Title: ispD 2-C-methyl-D-erythritol 4-phosphate cytidylyltransferase, Bacillus subtilis [Q06755]

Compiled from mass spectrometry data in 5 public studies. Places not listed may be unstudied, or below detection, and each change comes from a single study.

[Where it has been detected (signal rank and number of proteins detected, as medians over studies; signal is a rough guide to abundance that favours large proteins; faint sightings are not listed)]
- spores and germinating cells; #1000 of 1500 (1 study)
- cultured cells; #1100 of 1700 (3 studies, 1100 to 1300)

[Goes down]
- pellicle biofilm of Bacillus subtilis NCIB 3610 | 20 h vs 8 h of biofilm growth | 1.7-fold (n=3)